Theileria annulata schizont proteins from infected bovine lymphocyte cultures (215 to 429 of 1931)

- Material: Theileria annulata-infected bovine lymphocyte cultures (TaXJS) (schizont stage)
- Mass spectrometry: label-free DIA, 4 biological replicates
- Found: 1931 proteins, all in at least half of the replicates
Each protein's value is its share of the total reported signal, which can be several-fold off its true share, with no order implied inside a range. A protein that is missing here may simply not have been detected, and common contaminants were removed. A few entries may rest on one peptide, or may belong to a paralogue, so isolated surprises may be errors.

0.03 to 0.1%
Gene,Protein
EIF6,Eukaryotic translation initiation factor 6
L0L373,Major schizont surface protein p104
OMSA-1,Major merozoite surface antigen
rab1,Ras-related protein Rab-1
TA02500,"Centrin, putative"
TA02515,Uncharacterized protein
TA02535,"60S ribosomal L24 protein, putative"
TA02550,"Glycogen synthase kinase, putative"
TA02675,Uncharacterized protein
TA03055,"Adenylate kinase, putative"
TA03395,Pre-mRNA-processing factor 19
TA03455,"Succinate dehydrogenase (Flavoprotein) subunit, putative"
TA03465,serine--tRNA ligase
TA03650,Uncharacterized protein
TA03890,"Chromosome segregation (SMC) protein, putative"
TA04180,"60S ribosomal protein L37a(E), putative"
TA04270,Small nuclear ribonucleoprotein E
TA04375,Prohibitin
TA04505,"40S ribosomal protein S28, putative"
TA04565,Uncharacterized protein
TA04600,"Nucleosome assembly protein, putative"
TA05180,PUB domain-containing protein
TA05465,Uncharacterized protein
TA05510,PhoD-like phosphatase metallophosphatase domain-containing protein
TA06240,"Protein-transport (SEC61 homologue), beta subunit, putative"
TA06255,"26S proteasome subunit, putative"
TA06510,Uncharacterized protein
TA06605,threonine--tRNA ligase
TA06845,"Heat-shock protein, putative"
TA06960,"Myosin, putative"
TA07330,Transcription initiation factor TFIID subunit 2
TA07525,"DEAD-family helicase, putative"
TA07550,"AP2 domain containing protein, putative"
TA07700,Uncharacterized protein
TA07775,Chromatin target of PRMT1 protein C-terminal domain-containing protein
TA07790,"40S ribosomal protein S9, putative"
TA07905,"MAC/perforin, putative"
TA08020,Small nuclear ribonucleoprotein Sm D3
TA08205,"60S ribosomal protein L22, putative"
TA08335,Tubulin alpha chain
TA08570,"RNA polymerase common subunit (Rpb6 homologue), putative"
TA08575,"Vesicle-associated membrane protein, putative"
TA09040,Cleavage stimulation factor subunit 2 hinge domain-containing protein
TA09185,FACT complex subunit SSRP1
TA09310,"26S proteasome ATPase subunit, putative"
TA09710,RRM domain-containing protein
TA09885,"2-methoxy-6-polyprenyl-1,4-benzoquinol methylase, mitochondrial"
TA09945,t-SNARE coiled-coil homology domain-containing protein
TA09985,LsmAD domain-containing protein
TA10235,valine--tRNA ligase
TA10240,Eukaryotic translation initiation factor 3 subunit C
TA10340,2-oxoisovalerate dehydrogenase subunit alpha
TA10470,N-acetyltransferase domain-containing protein
TA10625,Succinate--CoA ligase
TA10915,Pyruvate kinase
TA11075,Ribonucloprotein
TA11325,"Vacuolar proton-translocating ATPase, putative"
TA11475,"Methionine-trna ligase, putative"
TA11565,"Cysteine proteinase, putative"
TA11570,ADP/ATP translocase
TA11580,"Dynamin-like protein, putative"
TA11975,"Mitochondrial processing peptidase alpha subunit, putative"
TA12000,"Ribosomal protein s29, putative"
TA12110,ADP-ribosylation factor
TA12120,Eukaryotic translation initiation factor 3 subunit L
TA12345,T-complex protein 1 subunit epsilon
TA12435,"60S ribosomal protein L30, putative"
TA12445,Eukaryotic translation initiation factor 3 subunit H
TA12460,isoleucine--tRNA ligase
TA12705,Thioredoxin domain-containing protein
TA12740,Spm1 (Nucleoporin) protein
TA13850,Profilin
TA14000,Uncharacterized protein
TA14115,"14-3-3 protein homologue, putative"
TA14185,"ATP-dependent RNA helicase, putative"
TA14590,"Ubiquitin-activating enzyme E1, putative"
TA14820,"Initiation factor 4E, putative"
TA15190,"Small GTP-binding protein, Rab family, putative"
TA15275,Nascent polypeptide-associated complex subunit beta
TA15425,CTP synthase
TA15730,Uncharacterized protein
TA16090,"Glutenin, putative"
TA16235,"Nucleosome assembly protein (NAP), putative"
TA16275,Eukaryotic translation initiation factor 3 subunit I
TA16400,CCT-theta
TA16970,"Ubiquitin-related protein, putative"
TA17020,Aconitate hydratase
TA17450,Uncharacterized protein
TA17545,SVSP3
TA17615,Transmembrane protein
TA17690,"Regulator of chromosome condensation protein, putative"
TA17715,"60S ribosomal protein l25, putative"
TA17835,"AAA family ATPase, putative"
TA17935,Uncharacterized protein
TA17940,NADH dehydrogenase [ubiquinone] 1 beta subcomplex subunit 7
TA17945,"60S ribosomal protein l28, putative"
TA17970,CCT-beta
TA18420,"Dead box RNA helicase, putative"
TA18830,"Regulator of nonsense transcripts-related protein, putative"
TA19235,"Integral membrane protein, putative"
TA19320,Prohibitin
TA19430,"Succinate dehydrogenase [ubiquinone] iron-sulfur subunit, mitochondrial"
TA19515,HECT-type E3 ubiquitin transferase
TA20060,fructose-bisphosphate aldolase
TA20250,Ribosome production factor 2 homolog
TA20445,"Long-chain-fatty-acid--coa ligase 5, putative"
TA20455,CS domain-containing protein
TA20515,"DNA replication licensing factor Mcm2, putative"
TA20900,"Acidic leucine-rich nuclear phosphoprotein 32 family, putative"
TA20980,Uncharacterized protein
TA21000,Sm protein F
TA21430,"Importin (Karyopherin) beta, putative"
TA21445,"GTP-binding protein, putative"
TAT_000005700,"SfiI-subtelomeric related protein family member, putative"
TAT_000009500,"DNAJ protein, putative"
TAT_000016900,Spen paralogue and orthologue SPOC C-terminal domain-containing protein
TAT_000019000,"GTPase-activating protein, putative"
TAT_000020600,"Mitochondrial processing peptidase, putative"
TAT_000023600,"Probable u3 small nucleolar RNA-associated protein 11, putative"
TAT_000030600,Uncharacterized protein
TAT_000040100,"Proliferation-associated protein 2g4, putative"
TAT_000041700,Deoxyuridine 5-triphosphate nucleotidohydrolase
TAT_000042200,ATP synthase subunit beta
TAT_000043000,"Aminopeptidase n, putative"
TAT_000049600,"Conserved protein with kelch domain, putative"
TAT_000050200,"Ribonucleoprotein, putative"
TAT_000051100,"Peptidylprolyl isomerase-like protein, putative"
TAT_000062000,C2H2-type domain-containing protein
TAT_000065300,"Molecular chaperone, putative"
TAT_000066700,"Succinyl-coA ligase, subunit, putative"
TAT_000074400,Uncharacterized protein
TAT_000080300,"ADP-ribosylation factor GTPase-activating protein, putative"
TAT_000082700,Uncharacterized protein
TAT_000083200,"26S proteasome subunit 4, putative"
TAT_000086700,UV excision repair protein RAD23
TAT_000086800,"KH domain containing protein, putative"
TAT_000088200,"Reticulon, putative"
TAT_000090200,Proteasome subunit beta
TAT_000091300,"WD domain, G-beta repeat, putative"
TAT_000091800,"60S ribosomal protein L31, putative"
TAT_000093700,"Choline/ethanolamine kinase, putative"
TAT_000096100,Phosphoglycerate kinase
TAT_000115500,RAP domain-containing protein
TAT_000119800,"RNA recognition motif. (A.k.a. RRM, RBD, or RNP domain)/RNA recognition motif (A.k.a. RRM, RBD, or RNP domain)/WW domain containing protein, putative"
TAT_000123600,"Chaperone, putative"
TAT_000124800,"Metallo-protease, putative"
TAT_000127100,peptidylprolyl isomerase
TAT_000133500,"SNAP protein, putative"
TAT_000136700,"60S ribosomal subunit protein L18, putative"
TAT_000142600,ELM2 domain-containing protein
TAT_000147400,"UMP-CMP kinase, putative"
TAT_000148700,Uncharacterized protein
TAT_000158700,Probable ATP-dependent 6-phosphofructokinase
TAT_000161300,"Nucleolar protein nop5, putative"
TAT_000163500,DNA replication licensing factor MCM2
TAT_000174100,Uncharacterized protein
TAT_000177300,Translocation protein SEC62
TAT_000181200,Spm1 (Nucleoporin) protein
TAT_000183000,"Adhesion regulation modulator (ARM) protein, putative"
TAT_000185400,dTMP kinase
TAT_000189100,RRM domain-containing protein
TAT_000195600,Uncharacterized protein
TAT_000197900,DNA topoisomerase
TAT_000205400,DNA replication licensing factor MCM6
TAT_000206900,"DnaJ protein, putative"
TAT_000210400,inorganic diphosphatase
TAT_000211400,Peptidyl-prolyl cis-trans isomerase
TAT_000212300,Histone deacetylase
TAT_000217600,SfiI-subtelomeric related protein family member
TAT_000220500,"Transport protein (SEC13 homologue), putative"
TAT_000221900,"CW-type Zinc Finger, putative"
TAT_000223300,Uncharacterized protein
TAT_000224400,"RNA poly(A)-binding protein, putative"
TAT_000228700,"Arsenical pump-driving ATPase, putative"
TAT_000229800,Integral membrane protein
TAT_000235200,T-complex protein 1 subunit eta
TAT_000236200,Uncharacterized protein
TAT_000236400,"RNA-binding protein, putative"
TAT_000237300,DNA helicase
TAT_000248700,"BT1 family, putative"
TAT_000256000,SfiI-subtelomeric related protein family member
TAT_000258000,RuvB-like helicase
TAT_000258800,Transcription factor TFIIIB component B Myb domain-containing protein
TAT_000262900,ubiquitinyl hydrolase 1
TAT_000264800,"RNA-binding protein, putative"
TAT_000266400,Ribonucleoside-diphosphate reductase
TAT_000284900,"Fad-dependent glycerol-3-phosphate dehydrogenase, putative"
TAT_000297700,"Polymorphic antigen, putative"
TAT_000304300,Uncharacterized protein
TAT_000305200,T-complex protein 1 subunit gamma
TAT_000306400,"Bacterial histone-like protein, putative"
TAT_000313900,ethanolamine-phosphate cytidylyltransferase
TAT_000323900,"Dynamin, putative"
TAT_000324900,Bis(5-nucleosyl)-tetraphosphatase [asymmetrical]
TAT_000325200,"Thrombospondin-related protein, putative"
TAT_000326400,V-type proton ATPase proteolipid subunit
TAT_000328200,DNA-directed RNA polymerase subunit beta
TAT_000331000,VWFA domain-containing protein
TAT_000331700,Uncharacterized protein
TAT_000332500,"Cytochrome C1, putative"
TAT_000333600,"26S proteasome regulatory subunit, putative"
TAT_000338400,"JAB1/Mov34/MPN/PAD-1 ubiquitin protease, putative"
TAT_000345100,"Elongation factor subunit (Either EF1 or release factor), putative"
TAT_000360100,"EF hand/EF-hand domain containing protein, putative"
TAT_000361500,"Acetyltransferase (GNAT) domain/Acetyltransferase (GNAT) family, putative"
TAT_000362000,Uncharacterized protein
TAT_000364400,Amino acid transporter
TAT_000368000,"Proteasome subunit, putative"
TAT_000369200,Coronin
TAT_000371500,"Fibrillarin, putative"
TAT_000374400,"Reactive mitochondrial oxygen species modulator 1, putative"
TAT_000374500,Proteasome subunit alpha type
TAT_000381600,"RNA recognition motif (A.k.a. RRM, RBD, or RNP domain)/RNA recognition motif. (A.k.a. RRM, RBD, or RNP domain), putative"
TAV_000146700,Transmembrane protein 33
TAV_000257300,"Spliceosome-associated protein, putative"